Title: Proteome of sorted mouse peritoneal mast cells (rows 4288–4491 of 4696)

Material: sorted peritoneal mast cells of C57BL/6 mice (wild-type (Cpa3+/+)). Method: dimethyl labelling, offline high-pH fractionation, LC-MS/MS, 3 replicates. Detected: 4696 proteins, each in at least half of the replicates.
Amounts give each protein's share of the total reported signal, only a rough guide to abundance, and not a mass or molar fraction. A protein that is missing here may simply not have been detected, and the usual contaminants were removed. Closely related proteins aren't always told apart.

Eukaryotic translation initiation factor 4E transporter (Eif4enif1): 1.5 ppm, seen in 2 of 3; Serine/threonine-protein kinase VRK2 (Vrk2): 1.5 ppm, seen in 2 of 3; Protein YIF1A (Yif1a): 1.4 ppm; Calcium uniporter regulatory subunit MCUb, mitochondrial (Mcub): 1.4 ppm; Poly(A) RNA polymerase, mitochondrial (Mtpap): 1.4 ppm, seen in 2 of 3; Transcription factor Sp3 (Sp3): 1.4 ppm; Leucine-rich repeat-containing protein 20 (Lrrc20): 1.4 ppm, seen in 2 of 3; Bystin (Bysl): 1.4 ppm, seen in 2 of 3; Splicing factor, suppressor of white-apricot homolog (Sfswap): 1.4 ppm; Ral GTPase-activating protein subunit beta (Ralgapb): 1.4 ppm, seen in 2 of 3; SR-related and CTD-associated factor 8 (Scaf8): 1.4 ppm; Bone marrow proteoglycan (Prg2): 1.4 ppm, seen in 2 of 3; Sarcalumenin (Srl): 1.4 ppm, seen in 2 of 3; Protein FAM210B, mitochondrial (Fam210b): 1.4 ppm, seen in 2 of 3; Tectonin beta-propeller repeat-containing protein 1 (Tecpr1): 1.4 ppm; ATP-dependent RNA helicase DHX58 (Dhx58): 1.4 ppm; Zinc finger C3HC-type protein 1 (Zc3hc1): 1.4 ppm; Cytochrome c oxidase assembly protein COX20, mitochondrial (Cox20): 1.4 ppm, seen in 2 of 3; Serine hydrolase RBBP9 (Rbbp9): 1.4 ppm, seen in 2 of 3; PHD finger protein 14 (Phf14): 1.4 ppm, seen in 2 of 3; Killer cell lectin-like receptor 2 (Klra2): 1.4 ppm, seen in 2 of 3.
BUD13 homolog (Bud13): 1.4 ppm, seen in 2 of 3; Ppfia1 protein (Ppfia1): 1.4 ppm, seen in 2 of 3; NFX1-type zinc finger-containing protein 1 (Znfx1): 1.4 ppm, seen in 2 of 3; Diphosphomevalonate decarboxylase (Mvd): 1.4 ppm, seen in 2 of 3; Activator of 90 kDa heat shock protein ATPase homolog 2 (Ahsa2): 1.4 ppm, seen in 2 of 3; Tubulin-specific chaperone E (Tbce): 1.4 ppm, seen in 2 of 3; Retinoblastoma-associated protein (Rb1): 1.4 ppm, seen in 2 of 3; Stromal cell-derived factor 2 (Sdf2): 1.4 ppm, seen in 2 of 3; Ras-related protein Rab-12 (Rab12): 1.4 ppm, seen in 2 of 3; Protein SDA1 homolog (Sdad1): 1.4 ppm, seen in 2 of 3; Oxaloacetate tautomerase Fahd2a, mitochondrial (Fahd2a): 1.4 ppm, seen in 2 of 3; Caveolae-associated protein 2 (Cavin2): 1.4 ppm, seen in 2 of 3; Zinc finger and BTB domain-containing protein 11 (Zbtb11): 1.4 ppm; Protein unc-119 homolog B (Unc119b): 1.4 ppm, seen in 2 of 3; Kinesin-like protein KIF21B (Kif21b): 1.4 ppm, seen in 2 of 3; B-TFIID TATA-box binding protein associated factor 1 (Btaf1): 1.3 ppm; Decorin (Dcn): 1.3 ppm, seen in 2 of 3; tRNA (adenine(58)-N(1))-methyltransferase catalytic subunit TRMT61A (Trmt61a): 1.3 ppm, seen in 2 of 3; BLOC-2 complex member HPS5 (Hps5): 1.3 ppm; Regulator of G-protein signaling 3 (Rgs3): 1.3 ppm, seen in 2 of 3; Sorting nexin-18 (Snx18): 1.3 ppm.
Small ribosomal subunit protein bS21m (Mrps21): 1.3 ppm, seen in 2 of 3; Cholesin (Chlsn): 1.3 ppm, seen in 2 of 3; Clustered mitochondria protein homolog (Cluh): 1.3 ppm; Protein FAM32A (Fam32a): 1.3 ppm, seen in 2 of 3; Ribosome biogenesis protein NOP53 (Nop53): 1.3 ppm, seen in 2 of 3; RING finger and CHY zinc finger domain-containing protein 1 (Rchy1): 1.3 ppm, seen in 2 of 3; Carbonyl reductase [NADPH] 3 (Cbr3): 1.3 ppm, seen in 2 of 3; BRCA2 and CDKN1A-interacting protein (Bccip): 1.3 ppm, seen in 2 of 3; CCR4-NOT transcription complex subunit 6-like (Cnot6l): 1.3 ppm, seen in 2 of 3; Probable arginine--tRNA ligase, mitochondrial (Rars2): 1.3 ppm; Kinesin-like protein KIF3A (Kif3a): 1.3 ppm; ADP-ribosylation factor-binding protein GGA3 (Gga3): 1.3 ppm; Dysbindin (Dtnbp1): 1.3 ppm, seen in 2 of 3; DNA-directed RNA polymerases I and III subunit RPAC2 (Polr1d): 1.3 ppm, seen in 2 of 3; CD2 antigen cytoplasmic tail-binding protein 2 (Cd2bp2): 1.3 ppm, seen in 2 of 3; Coiled-coil domain-containing protein R3HCC1L (R3hcc1l): 1.3 ppm, seen in 2 of 3; PWWP domain-containing DNA repair factor 3A (Pwwp3a): 1.3 ppm, seen in 2 of 3; Prothymosin alpha (Ptma): 1.3 ppm, seen in 2 of 3; N-alpha-acetyltransferase 20 (Naa20): 1.3 ppm, seen in 2 of 3; Peroxisomal carnitine O-octanoyltransferase (Crot): 1.3 ppm, seen in 2 of 3; Large ribosomal subunit protein bL20m (Mrpl20): 1.3 ppm, seen in 2 of 3.
Ras-specific guanine nucleotide-releasing factor RalGPS2 (Ralgps2): 1.3 ppm; Potassium channel tetramerisation domain containing 12b (Kctd12b): 1.3 ppm, seen in 2 of 3; Protein strawberry notch homolog 1 (Sbno1): 1.3 ppm, seen in 2 of 3; Trafficking protein particle complex subunit 13 (Trappc13): 1.3 ppm, seen in 2 of 3; Protein phosphatase Slingshot homolog 1 (Ssh1): 1.3 ppm; General transcription factor IIIC, polypeptide 3 (Gtf3c3): 1.3 ppm, seen in 2 of 3; PHD and RING finger domain-containing protein 1 (Phrf1): 1.3 ppm, seen in 2 of 3; PDZ domain-containing protein 8 (Pdzd8): 1.3 ppm; Methylmalonyl-CoA epimerase, mitochondrial (Mcee): 1.3 ppm, seen in 2 of 3; Large ribosomal subunit protein uL4m (Mrpl4): 1.3 ppm; Myomesin 2 (Myom2): 1.3 ppm, seen in 2 of 3; CWF19-like protein 2 (Cwf19l2): 1.3 ppm, seen in 2 of 3; Mediator of RNA polymerase II transcription subunit 20 (Med20): 1.3 ppm, seen in 2 of 3; HEAT repeat-containing protein 5A (Heatr5a): 1.3 ppm, seen in 2 of 3; Trafficking protein particle complex subunit 1 (Trappc1): 1.3 ppm, seen in 2 of 3; Pre-mRNA-processing factor 39 (Prpf39): 1.3 ppm; Galectin-8 (Lgals8): 1.3 ppm, seen in 2 of 3; RAC-alpha serine/threonine-protein kinase (Akt1): 1.3 ppm; Interferon regulatory factor 8 (Irf8): 1.3 ppm; Translation initiation factor IF-2, mitochondrial (Mtif2): 1.3 ppm; Integrin-linked kinase-associated serine/threonine phosphatase 2C (Ilkap): 1.3 ppm, seen in 2 of 3.
SH3 and multiple ankyrin repeat domains protein 3 (Shank3): 1.3 ppm, seen in 2 of 3; Thioredoxin domain-containing protein 9 (Txndc9): 1.2 ppm, seen in 2 of 3; Ephrin type-A receptor 2 (Epha2): 1.2 ppm; Uroporphyrinogen-III synthase (Uros): 1.2 ppm, seen in 2 of 3; tRNA (guanine(27)-N(2))-dimethyltransferase (Trmt1l): 1.2 ppm; ATP-dependent RNA helicase DDX51 (Ddx51): 1.2 ppm; High affinity immunoglobulin gamma Fc receptor I (Fcgr1): 1.2 ppm, seen in 2 of 3; Ectonucleoside triphosphate diphosphohydrolase 5 (Entpd5): 1.2 ppm; E3 ubiquitin-protein ligase Hakai (Cbll1): 1.2 ppm, seen in 2 of 3; PHD finger protein 23 (Phf23): 1.2 ppm, seen in 2 of 3; Protein TASOR (Tasor): 1.2 ppm; eIF-2-alpha kinase GCN2 (Eif2ak4): 1.2 ppm, seen in 2 of 3; Girdin (Ccdc88a): 1.2 ppm; Ral GTPase-activating protein subunit alpha-1 (Ralgapa1): 1.2 ppm, seen in 2 of 3; Pseudouridylate synthase 7 homolog (Pus7): 1.2 ppm; TGF-beta receptor type-2 (Tgfbr2): 1.2 ppm, seen in 2 of 3; Ribosomal RNA processing protein 1 homolog B (Rrp1b): 1.2 ppm; Caveolin-1 (Cav1): 1.2 ppm, seen in 2 of 3; SR-related and CTD-associated factor 4 (Scaf4): 1.2 ppm; Liprin-beta-1 (Ppfibp1): 1.2 ppm, seen in 2 of 3; U3 small nucleolar RNA-associated protein 15 homolog (Utp15): 1.2 ppm.
GPI-anchor transamidase component PIGU (Pigu): 1.2 ppm, seen in 2 of 3; DEAH (Asp-Glu-Ala-His) box polypeptide 37 (Dhx37): 1.2 ppm, seen in 2 of 3; Breakpoint cluster region protein (Bcr): 1.2 ppm, seen in 2 of 3; DDB1- and CUL4-associated factor 1 (Dcaf1): 1.2 ppm; RNA-binding motif protein, X-linked 2 (Rbmx2): 1.2 ppm, seen in 2 of 3; Arf-GAP with GTPase, ANK repeat and PH domain-containing protein 2 (Agap2): 1.2 ppm, seen in 2 of 3; Protein MAK16 homolog (Mak16): 1.2 ppm; Myotubularin-related protein 12 (Mtmr12): 1.2 ppm; Src substrate cortactin (Cttn): 1.2 ppm, seen in 2 of 3; E3 ubiquitin-protein ligase UBR5 (Ubr5): 1.2 ppm, seen in 2 of 3; Prostamide/prostaglandin F synthase (Prxl2b): 1.2 ppm, seen in 2 of 3; Cancer-related nucleoside-triphosphatase homolog (Ntpcr): 1.2 ppm, seen in 2 of 3; Mitogen-activated protein kinase kinase kinase 2 (Map3k2): 1.2 ppm, seen in 2 of 3; DIS3-like exonuclease 1 (Dis3l): 1.2 ppm, seen in 2 of 3; TNFAIP3-interacting protein 2 (Tnip2): 1.2 ppm, seen in 2 of 3; Semaphorin-4D (Sema4d): 1.2 ppm, seen in 2 of 3; Sodium/hydrogen exchanger 1 (Slc9a1): 1.2 ppm, seen in 2 of 3; Protein scribble homolog (Scrib): 1.2 ppm; Sodium/hydrogen exchanger 9 (Slc9a9): 1.2 ppm; Mediator of RNA polymerase II transcription subunit 22 (Med22): 1.2 ppm, seen in 2 of 3; Elongator complex protein 4 (Elp4): 1.2 ppm, seen in 2 of 3.
WD repeat domain phosphoinositide-interacting protein 3 (Wdr45b): 1.2 ppm, seen in 2 of 3; Glucocorticoid modulatory element-binding protein 1 (Gmeb1): 1.1 ppm, seen in 2 of 3; Arginine/serine-rich protein PNISR (Pnisr): 1.1 ppm, seen in 2 of 3; Serine/Arginine-related protein 53 (Rsrc1): 1.1 ppm, seen in 2 of 3; Putative helicase MOV-10 (Mov10): 1.1 ppm; Phosphorylase b kinase regulatory subunit beta (Phkb): 1.1 ppm; MAP/microtubule affinity-regulating kinase 3 (Mark3): 1.1 ppm, seen in 2 of 3; ATP-dependent RNA helicase DDX54 (Ddx54): 1.1 ppm; T-complex protein 11-like protein 2 (Tcp11l2): 1.1 ppm, seen in 2 of 3; Splicing factor C9orf78 homolog (Q3TQI7): 1.1 ppm; Nuclear receptor coactivator 1 (Ncoa1): 1.1 ppm, seen in 2 of 3; Bridge-like lipid transfer protein family member 3B (Bltp3b): 1.1 ppm, seen in 2 of 3; Small ribosomal subunit protein mS37 (Chchd1): 1.1 ppm, seen in 2 of 3; UDP-glucose 4-epimerase (Gale): 1.1 ppm; Protein LSM14 homolog B (Lsm14b): 1.1 ppm, seen in 2 of 3; Phosphatidylinositol 3,4,5-trisphosphate 5-phosphatase 2 (Inppl1): 1.1 ppm, seen in 2 of 3; 2'-5'-oligoadenylate synthase 3 (Oas3): 1.1 ppm, seen in 2 of 3; Nuclear factor 1 C-type (Nfic): 1.1 ppm, seen in 2 of 3; GPALPP motifs-containing protein 1 (Gpalpp1): 1.1 ppm, seen in 2 of 3; Syntaxin-17 (Stx17): 1.1 ppm; SLAIN motif-containing protein 2 (Slain2): 1.1 ppm, seen in 2 of 3.
Something about silencing protein 10 (Utp3): 1.1 ppm; Putative E3 ubiquitin-protein ligase UBR7 (Ubr7): 1.1 ppm; Death-associated protein kinase 3 (Dapk3): 1.1 ppm, seen in 2 of 3; Thymidylate kinase (Dtymk): 1.1 ppm, seen in 2 of 3; Armadillo repeat-containing protein 6 (Armc6): 1.1 ppm, seen in 2 of 3; Histone-lysine N-methyltransferase EHMT1 (Ehmt1): 1.1 ppm, seen in 2 of 3; Nucleolar protein 9 (Nop9): 1.1 ppm; Kinesin light chain 4 (Klc4): 1.1 ppm, seen in 2 of 3; RILP-like protein 2 (Rilpl2): 1.1 ppm, seen in 2 of 3; MRG/MORF4L-binding protein (Mrgbp): 1.1 ppm; Interferon-inducible protein AIM2 (Aim2): 1.1 ppm; Histone-lysine N-methyltransferase EHMT2 (Ehmt2): 1.1 ppm, seen in 2 of 3; C-C chemokine receptor type 1 (Ccr1): 1.1 ppm, seen in 2 of 3; CCAAT/enhancer-binding protein zeta (Cebpz): 1.1 ppm; Histone acetyltransferase KAT6A (Kat6a): 1.1 ppm, seen in 2 of 3; TGF-beta-activated kinase 1 and MAP3K7-binding protein 1 (Tab1): 1 ppm, seen in 2 of 3; Craniofacial development protein 1 (Cfdp1): 1 ppm, seen in 2 of 3; Iron-sulfur cluster co-chaperone protein HscB (Hscb): 1 ppm, seen in 2 of 3; UDP-glucuronic acid decarboxylase 1 (Uxs1): 1 ppm, seen in 2 of 3; RNA-binding protein NOB1 (Nob1): 1 ppm, seen in 2 of 3; BRCA1-associated protein (Brap): 1 ppm, seen in 2 of 3.
tRNA-dihydrouridine(47) synthase [NAD(P)(+)]-like (Dus3l): 1 ppm, seen in 2 of 3; Phosphatidylglycerophosphatase and protein-tyrosine phosphatase 1 (Ptpmt1): 1 ppm, seen in 2 of 3; Ig lambda-2 chain C region (Iglc2/Iglc3): 1 ppm, seen in 2 of 3; E3 ubiquitin-protein ligase RNF25 (Rnf25): 1 ppm, seen in 2 of 3; Transcription factor 20 (Tcf20): 1 ppm, seen in 2 of 3; Serine/threonine-protein phosphatase 2A 65 kDa regulatory subunit A beta isoform (Ppp2r1b): 1 ppm; Nuclear receptor coactivator 2 (Ncoa2): 1 ppm, seen in 2 of 3; Tripartite motif-containing protein 26 (Trim26): 1 ppm; GDP-fucose protein O-fucosyltransferase 4 (Fut11): 1 ppm, seen in 2 of 3; B-cell CLL/lymphoma 7 protein family member C (Bcl7c): 0.99 ppm, seen in 2 of 3; GRB10-interacting GYF protein 1 (Gigyf1): 0.99 ppm, seen in 2 of 3; Deoxyhypusine hydroxylase (Dohh): 0.99 ppm; Nucleolar pre-ribosomal-associated protein 1 (Urb1): 0.98 ppm, seen in 2 of 3; Inactive rhomboid protein 2 (Rhbdf2): 0.98 ppm, seen in 2 of 3; Glycogen synthase kinase-3 alpha (Gsk3a): 0.98 ppm; Fibrillin-1 (Fbn1): 0.98 ppm, seen in 2 of 3; Mortality factor 4-like protein 2 (Morf4l2): 0.97 ppm, seen in 2 of 3; Glutamyl-tRNA(Gln) amidotransferase subunit A, mitochondrial (Qrsl1): 0.97 ppm; Alpha-tocopherol transfer protein-like (Ttpal): 0.97 ppm, seen in 2 of 3; Son of sevenless homolog 1 (Sos1/Sos2): 0.96 ppm, seen in 2 of 3; Serpin H1 (Serpinh1): 0.96 ppm, seen in 2 of 3.
Nondiscriminating glutamyl-tRNA synthetase EARS2, mitochondrial (Ears2): 0.96 ppm, seen in 2 of 3; Runt-related transcription factor 1 (Runx1): 0.96 ppm, seen in 2 of 3; N-alpha-acetyltransferase 25, NatB auxiliary subunit (Naa25): 0.96 ppm, seen in 2 of 3; DNA/RNA-binding protein KIN17 (Kin): 0.95 ppm, seen in 2 of 3; Syndetin (Vps50): 0.94 ppm; Heat shock factor protein 1 (Hsf1): 0.94 ppm; Ubiquitin-conjugating enzyme E2 G2 (Ube2g2): 0.94 ppm, seen in 2 of 3; Transcription elongation factor SPT4-B (Supt4h1b/Supt4h1a): 0.93 ppm; Maleylacetoacetate isomerase (Gstz1): 0.93 ppm, seen in 2 of 3; Spermatogenesis-defective protein 39 homolog (Vipas39): 0.93 ppm; Pre-mRNA-splicing factor 18 (Prpf18): 0.93 ppm; Ribosome biogenesis protein SLX9 homolog (Slx9): 0.93 ppm, seen in 2 of 3; B-lymphocyte antigen CD19 (Cd19): 0.93 ppm, seen in 2 of 3; U6 snRNA-associated Sm-like protein LSm1 (Lsm1): 0.92 ppm; UAP56-interacting factor (Fyttd1): 0.92 ppm.